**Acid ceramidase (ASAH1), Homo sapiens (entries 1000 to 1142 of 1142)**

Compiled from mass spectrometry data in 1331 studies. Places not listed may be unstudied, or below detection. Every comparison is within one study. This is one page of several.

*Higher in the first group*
  PC3 prostate cancer cells vs benign RWPE-1 cells, both in MEM — human PC3 prostate cancer cells vs human RWPE-1 benign prostate epithelial cells — 3.1× (n=3)
  late-stage vs early-stage model — bioprinted 3D vascularized placenta barrier tissue models made from primary human trophoblasts and stroma cells — 1.7× (n=3)
  day 3 vs day 0 of neuronal induction, 2D culture — human ReNcell neural stem cells differentiated into neurons — 2× (n=2)
  day 8 vs day 0 of neuronal induction, 2D culture — human ReNcell neural stem cells differentiated into neurons — 2.9× (n=2)
  day 18 vs day 0 of neuronal induction, 2D culture — human ReNcell neural stem cells differentiated into neurons — 5.4× (n=2)
  day 3 vs day 0 of neuronal induction, 3D culture — human ReNcell neural stem cells differentiated into neurons — 2.9× (n=2); this study has 2 more such comparisons
  palbociclib 6 days vs 2 days — human RPE1 cells arrested in G1 with palbociclib — 1.8× (n=3)
  FLCN knockout vs FLCN wild-type — human RPTEC/TERT1 renal proximal tubular epithelial cells — 3.5× (n=3)
  10 µM TBBPA vs DMSO (8 days) — in vitro differentiated human SGBS adipocytes — 1.8× (n=4)
  retinoic acid (7 days) vs vehicle — human SH-SY5Y neuroblastoma cells — 2× (n=3)
  differentiated vs undifferentiated, wild type — human SH-SY5Y neuroblastoma cells — 2.1× (n=3)
  retinoic acid in 10% FBS for 6 days vs undifferentiated — human SH-SY5Y neuroblastoma cells — 2.1× (n=3)
  retinoic acid then retinoic acid plus TPA in 10% FBS for 6 days vs undifferentiated — human SH-SY5Y neuroblastoma cells — 1.6× (n=3)
  retinoic acid in 3% FBS for 6 days vs undifferentiated — human SH-SY5Y neuroblastoma cells — 2.1× (n=3)
  retinoic acid then retinoic acid plus TPA in 3% FBS for 6 days vs undifferentiated — human SH-SY5Y neuroblastoma cells — 1.7× (n=3)
  differentiation for 10 days vs undifferentiated, wild type — human SH-SY5Y neuroblastoma cells — 3.9× (n=3)
  abrocitinib 4 weeks vs before treatment, lesional skin — skin tape strips from adults with moderate-to-severe atopic dermatitis, abrocitinib arm — 3.6× (n=11)
  primary ciliary dyskinesia vs cystic fibrosis before therapy — sputum of adults and adolescents — 1.7× (n=29)
  primary ciliary dyskinesia vs cystic fibrosis on elexacaftor/tezacaftor/ivacaftor therapy — sputum of adults and adolescents — 1.7× (n=29)
  MZ1-resistant vs parental — human SUM159 breast cancer cells — 2.3× (n=4)
  day 90 vs day 60 — intact dorsal forebrain-enriched telencephalic organoids grown from human H9 embryonic stem cells — 1.5× (n=3)
  PMA-differentiated M0 macrophages vs undifferentiated THP-1 monocytes — PMA-differentiated human THP-1 macrophages vs human THP-1 cells — 24× (n=3)
  temozolomide for 13 days vs untreated — human U251 glioblastoma cells under continuous temozolomide treatment — 1.7× (n=5)
  TNF plus Smac mimetic plus IDN-6556 (3 h) vs untreated — culture supernatant of human U937 cells — 2.2× (n=4)
  IDN-6556 added to TNF plus Smac mimetic (3 h) — culture supernatant of human U937 cells — 2.7× (n=4)
  DON vs untreated — human U937 promonocytic cells — 1.3× (n=3)
  GRASP55 knockout vs wild type — secreted proteins in culture medium of human WI-26 fibroblasts — 4.1× (n=4)
  aging vs control — human WI-38 fibroblast cells — 4.7×

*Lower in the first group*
  PeS-9 (4 µM, 48 h) vs DMSO vehicle — human 22Rv1 prostate cancer cells — 1.7× (n=3)
  nsp15 K290A EndoU mutant vs wild-type SARS-CoV-2 (72 h) — human stem cell-derived lung alveolar type II epithelial cells — 1.8× (n=3)
  EBV infection (2 days) vs uninfected — primary B cells isolated from human peripheral blood and cultured — 1.5× (n=3)
  EBV infection (4 days) vs uninfected — primary B cells isolated from human peripheral blood and cultured — 2.4× (n=3)
  EBV infection (7 days) vs uninfected — primary B cells isolated from human peripheral blood and cultured — 2.3× (n=3)
  EBV infection (14 days) vs uninfected — primary B cells isolated from human peripheral blood and cultured — 1.5× (n=3)
  50 µM morphine (24 h) vs untreated — primary human brain microvascular endothelial cells grown in culture — 1.8× (n=3)
  3D culture vs 2D culture — human C3A hepatocellular carcinoma cells — 2.4× (n=3)
  ancestral SARS-CoV-2 (7 days) vs UV-inactivated ancestral virus — human Calu-3 lung adenocarcinoma cells — 1.3× (n=3)
  ancestral SARS-CoV-2 (7 days) vs not infected — human Calu-3 lung adenocarcinoma cells — 1.3× (n=3)
  alpha variant SARS-CoV-2 (7 days) vs not infected — human Calu-3 lung adenocarcinoma cells — 1.5× (n=3)
  development group (neonates and infants) vs children and adults — brain microvessels isolated from post-mortem human cortex — 3.2× (n=10)
  96 h after BCR stimulation vs before stimulation — primary chronic lymphocytic leukemia B cells from peripheral blood of patients, cultured ex vivo — 1.5× (n=6)
  colorectal cancer tumor vs adjacent normal tissue — colon tissue from colorectal cancer patients — 2× (n=45)
  conversion into adipocyte-like cells vs non-converted fibroblasts — normal human dermal fibroblasts cultured in vitro — 1.7× (n=6)
  STIL vs FOXJ1-negative epithelium — laser-microdissected epithelial cells from human fallopian tube lesions and high-grade serous carcinoma — 1.7× (n=8)
  invasive carcinoma vs FOXJ1-negative epithelium — laser-microdissected epithelial cells from human fallopian tube lesions and high-grade serous carcinoma — 3.6× (n=6)
  BRG1 knockout after 8 months vs early time point — human HCT116 colorectal cancer cells — 1.5× (n=2)
  auranofin vs untreated control — human HCT116 colorectal carcinoma cells — quantified only in control (n=3)
  FLAG-UPF3A overexpression vs wild type — human HEK293 cells — quantified only in wild type (n=4)
  LYSET knockout vs wild type — lysosomes purified from human HEK293T cells — 7.6× (n=3)
  HNF4A DNA-binding domain deletion vs wild type, at day 16 — immature hepatocytes (day 16 of differentiation) derived from human embryonic stem cells — 2.2× (n=4)
  iPSC 201B7 vs parental dermal fibroblasts — human induced pluripotent stem cells 201B7 vs human dermal fibroblasts HDF1388 in culture — 5.4× (n=3)
  lesional vs non-lesional skin of psoriasis patients — laser-microdissected inner epidermis (excluding stratum corneum) of human skin biopsies — 1.8× (n=8)
  lesional psoriasis skin vs healthy control skin — laser-microdissected inner epidermis (excluding stratum corneum) of human skin biopsies — 2.5× (n=8)
  passage 0 vs day 17 of differentiation — human induced pluripotent stem cells differentiated into keratinocytes in culture — 1.8× (n=5)
  IFNγ plus LPS (48 h) vs untreated — macrophages differentiated from human induced pluripotent stem cells — 1.5× (n=3)
  IFNγ plus LPS vs IL-4 (48 h) — macrophages differentiated from human induced pluripotent stem cells — 1.6× (n=3)
  day 3 vs day 0 of doxycycline-induced NGN3 differentiation — human NGN3-inducible iPSC-derived neurons (NGN3m line) differentiated in culture — 1.7× (n=3)
  pitavastatin (24 h) vs DMSO — human K029A melanoma cells — 1.3× (n=3)
  chronic BRAF-inhibitor resistant vs parental, both DMSO-treated — human K029A melanoma cells — 16× (n=3)
  ATP6V1E1 knockdown vs non-targeting control — lysosomes isolated by Lyso-IP from human K562 CRISPRi cells (total lysosomal extract) — 3.6× (n=3)
  PUM2 siRNA vs non-targeting siRNA — human KGN granulosa tumor cells — 1.5× (n=3)
  bicalutamide-resistant vs parental — human LNCaP prostate cancer cells grown as 3D organoids in matrix — 2.2× (n=4)
  lung adenocarcinoma vs matched adjacent normal lung — surgically resected lung tissue from lung adenocarcinoma patients — 1.7× (n=22)
  lung tumor vs normal tumor-adjacent tissue — lung tissue of non-small cell lung cancer patients — 2× (n=25)
  squamous cell carcinoma vs adenocarcinoma — early-stage non-small cell lung cancer tumours — 1.8× (n=32)
  large cell carcinoma vs adenocarcinoma — early-stage non-small cell lung cancer tumours — 1.4× (n=22)
  large cell neuroendocrine carcinoma vs adenocarcinoma — early-stage non-small cell lung cancer tumours — 1.5× (n=10)
  squamous cell carcinoma vs adenocarcinoma — primary non-small cell lung tumours from patients — 3× (n=24)
  ruxolitinib vs untreated, both in hypoxia (1% O2) — mitochondria isolated from human MCF-7 cells — 1.6×
  pomalidomide (24 h) vs DMSO — human MM.1S multiple myeloma cells — 1.4× (n=2)
  M1 polarization (LPS + IFN-gamma) vs M2 polarization (IL-4 + IL-13) — in vitro polarized macrophages derived from blood monocytes of healthy donors — 1.6× (n=3)
  CAF-induced MDSC vs immature dendritic cells — monocyte-derived myeloid cells from healthy human blood donors — 2× (n=3)
  signet ring carcinoma cells vs non-cancerous epithelial cells — laser-microdissected cells from formalin-fixed prostate tissue of a patient with signet ring cell carcinoma — 3.2× (n=3)
  12 h after enzymatic dissociation vs undissociated monolayer — human induced pluripotent stem cell-derived retinal pigment epithelium monolayers — 1.5× (n=3)
  48 h after enzymatic dissociation vs undissociated monolayer — human induced pluripotent stem cell-derived retinal pigment epithelium monolayers — 2.3× (n=3)
  HFrEF with right ventricular dysfunction vs non-failing donor hearts — right ventricular myocardium of human hearts — 1.6× (n=10)
  enlarged cells vs contact-inhibited cells, both in palbociclib for 6 days — human RPE1 cells arrested in G1 with palbociclib — 1.5× (n=3)
  lapatinib plus human serum vs lapatinib alone — human SK-BR-3 breast cancer cells — 1.5× (n=2)
  500 nM decitabine vs untreated — human SKOV3-IP1 ovarian cancer cells — 2.4× (n=3)
  periprosthetic joint infection vs non-infectious arthroplasty failure — sonicate fluid from arthroplasty components removed at revision surgery from people — 1.9× (n=24)
  MVA infection (12 h) vs mock-infected (12 h) — PMA-differentiated human THP-1 macrophages — 1.7× (n=2)
  MVA infection with cytosine arabinoside (12 h) vs mock-infected (12 h) — PMA-differentiated human THP-1 macrophages — 1.8× (n=2)
  heat-inactivated MVA (12 h) vs mock-infected (12 h) — PMA-differentiated human THP-1 macrophages — 1.4× (n=2)
  CPSF6 knockdown vs non-silencing control, both at 37 °C — human U-2 OS osteosarcoma cells — 2.2× (n=4)
  CPSF6 knockdown vs non-silencing control, both at 32 °C — human U-2 OS osteosarcoma cells — 1.6× (n=4)
  CPSF6 knockdown vs non-silencing control, both at 39 °C — human U-2 OS osteosarcoma cells — 1.9× (n=4)
  32 °C vs 37 °C in non-silencing control cells — human U-2 OS osteosarcoma cells — 2.4× (n=4)
  32 °C vs 37 °C in CPSF6 knockdown cells — human U-2 OS osteosarcoma cells — 1.7× (n=4)
  laminar shear stress vs static — human umbilical vein endothelial cells (HUVEC) cultured under flow or static conditions — 1.5× (n=4)
  oscillatory shear stress vs static — human umbilical vein endothelial cells (HUVEC) cultured under flow or static conditions — 1.6× (n=4)

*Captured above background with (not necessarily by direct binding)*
  x-alk-TA probe with UV vs without UV — neutravidin pull-downs of clicked probe-labeled proteins from human epithelial cancer cells — 5.4× (n=4)
  HA lysosome IP vs FLAG control IP, both DMSO-treated — lysosome immunoprecipitates (LysoIP, HA-tagged) from patient-derived glioblastoma stem-like cells vs FLAG-tag control immunoprecipitates from patient-derived glioblastoma stem-like cells — quantified only in HA DMSO (n=4)
  HA lysosome IP vs FLAG control IP, both mepazine-treated — lysosome immunoprecipitates (LysoIP, HA-tagged) from patient-derived glioblastoma stem-like cells vs FLAG-tag control immunoprecipitates from patient-derived glioblastoma stem-like cells — quantified only in HA mepazine (n=4)
  GlcNAz labeling vs no GlcNAz — GlcNAz click-chemistry pull-downs from human HEK293T cells — 5.8× (n=3)
  TMEM192-3xHA vs TMEM192-2xFLAG IP, in parental cells — lysosome immunoprecipitations from human 293T cells expressing tagged TMEM192 — 250× (n=4)
  TMEM192-3xHA vs TMEM192-2xFLAG IP, in TECPR2 mutant cells — lysosome immunoprecipitations from human 293T cells expressing tagged TMEM192 — 250× (n=4)
  EMC1-myc (Bpa variants) pull-down vs empty vector control — anti-myc pull-downs from human HEK293T cells — 3.1× (n=4)
  TLR7 probe vs IgG control — streptavidin pull-downs of cell-surface proximity-labelled human MEL562 melanoma cells — 6× (n=3)
  galectin-9 IP vs isotype IgG IP — anti-galectin-9 immunoprecipitates from human monocyte-derived dendritic cells vs anti-IgG isotype control immunoprecipitates from human monocyte-derived dendritic cells — quantified only in Gal9 IP (n=3)
  3D spheres enriched for cancer stem cells vs adherent 2D culture — primary high-grade serous ovarian cancer cells derived from patient ascites and cultured ex vivo — 5.1× (n=10)
  OP-1 probe (10 µM) vs null probe (20 µM) — biotin-azide Neutravidin pull-downs of photo-crosslinked probe-labelled proteins from human SJSA-1 cells — quantified only in OP-1 probe (n=4)
  PP-2 probe (5 µM) vs null probe (20 µM) — biotin-azide Neutravidin pull-downs of photo-crosslinked probe-labelled proteins from human SJSA-1 cells — quantified only in PP-2 probe (n=4)
  probe PP-2 vs parent compound without probe — biotin-neutravidin enrichments of photo-crosslinked, clicked proteins from human SJSA-1 osteosarcoma cells — quantified only in probe (n=4)

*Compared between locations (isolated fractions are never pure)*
  late vs early endosomes, infected without amphotericin B — Homo sapiens A549 cells — 8× higher (n=3)
  heparin cation exchange peak vs protein extract — guanidine-HCl extracts of thoracic aortic aneurysm tissue from patients — 25× lower (n=4)
  blood outgrowth endothelial cells vs umbilical vein endothelial cells, both untreated — Homo sapiens — 2.9× higher (n=3)
  density fraction 8 vs fraction 1 — extracellular vesicles isolated by density gradient from postmortem brain tissue of individuals with Alzheimer's disease — 2.1× higher (n=5)
  immune-enriched vs tumor-enriched cellular neighborhood — archival FFPE triple-negative breast cancer tissue, laser-microdissected cellular neighborhoods — 6.6× higher (n=4)
  membrane/organelle fraction vs cytosol, resting cells — Homo sapiens CD4+ T cells — 1.5× higher (n=3)
  CD8+ T cells vs B cells — Homo sapiens — 2.3× higher (n=4)
  supermeres vs extracellular vesicle pellet, 2D culture — conditioned medium of human DiFi colorectal cancer cells — quantified only in Supermere 2D (n=3)
  epithelium overlying fibroblastic foci vs IPF alveoli — laser-capture microdissected formalin-fixed lung tissue from humans — 1.5× higher (n=11)
  FOXJ1-positive vs FOXJ1-negative epithelium — laser-microdissected epithelial cells from human fallopian tube lesions and high-grade serous carcinoma — 1.6× higher (n=25)
  fibroblastic foci vs IPF alveoli — laser-capture microdissected formalin-fixed lung tissue from humans — 1.9× lower (n=12)
  fibroblasts vs iPSCs — Homo sapiens — 2.4× higher (n=3)
  foreskin fibroblasts vs H9 embryonic stem cells — Homo sapiens — 1.6× higher (n=3)
  foreskin fibroblasts vs HS980 embryonic stem cells — Homo sapiens — 1.6× higher (n=3)
  nuclear vs cytoplasmic fraction, mock-infected — Homo sapiens foreskin fibroblasts — 2.4× lower (n=3)
  HBMEC/ciB vs hCMEC/D3 plasma membrane — Homo sapiens plasma membrane — 3.6× lower (n=3)
  nuclear fraction vs cytoplasmic fraction — Homo sapiens HEK293F cells — quantified only in cytoplasm input (n=4)
  HepG2 cells vs PH5CH hepatocytes — Homo sapiens — 9.6× higher (n=3)
  HLE cells vs PH5CH hepatocytes — Homo sapiens — 2.8× higher (n=3)
  HUVECs vs iPSCs — Homo sapiens — 1.8× lower (n=3)
  neurites vs somata, wild-type ZNF804A — Homo sapiens iPSC-derived cortical neurons — 1.6× lower (n=5)
  KURAMOCHI vs OVSAHO cells — Homo sapiens — 1.8× higher (n=6)
  KURAMOCHI vs NIHOVCAR3 cells — Homo sapiens — 2.9× lower (n=6)
  KURAMOCHI vs CAOV3 cells — Homo sapiens — 2.3× lower (n=6)
  left atrium vs left ventricle — human heart tissue biopsies from patients undergoing mitral valve surgery — 2.4× lower (n=3)
  liver sinusoidal endothelial cells vs hepatocytes — Homo sapiens — 3.7× lower (n=3)
  low-density vs normal-density neutrophils, both from G-CSF-treated donors — Homo sapiens — 2.5× lower (n=6)
  MoVes vs small EVs — extracellular vesicles from human MDA-MB-231 breast cancer cells — 9.5× higher (n=3)
  nucleus vs whole cell input — human neural stem cells — 2.4× lower (n=4)
  nucleus vs cytosol — human neural stem cells — 2.5× lower (n=4)
  hSYN1::dTomato+ neurons vs SOX2::EGFP+ progenitors at day 40 — Homo sapiens — 1.6× higher (n=3)
  hSYN1::dTomato+ neurons vs SOX2::EGFP+ progenitors at day 60 — Homo sapiens — 1.6× higher (n=3)
  hSYN1::dTomato+ neurons vs SOX2::EGFP+ progenitors at day 90 — Homo sapiens — 1.8× higher (n=3)
  hSYN1::dTomato+ neurons vs SOX2::EGFP+ progenitors at day 120 — Homo sapiens — 1.7× higher (n=3)
  PC3 vs 22RV1 cells, both vehicle controls in full medium — Homo sapiens — 3.3× lower (n=2)
  RS4;11 B-ALL cells vs EBV B lymphoblastoid cells — Homo sapiens cell surface — 3.1× higher (n=3)
  skull vs vertebra — Homo sapiens — 1.6× lower (n=15)
  subacromial bursa vs supraspinatus tendon — Homo sapiens — 1.9× higher (n=7)
  type 2 vs type 1 fibres, before training — Homo sapiens — 1.5× lower (n=4)

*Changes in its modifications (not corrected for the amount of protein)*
  K310 ubiquitylation (GlyGly on lysine) (Q13510): atrial fibrillation vs sinus rhythm — left atrial appendage tissue of patients undergoing cardiac valve surgery — 1.9× higher (n=3)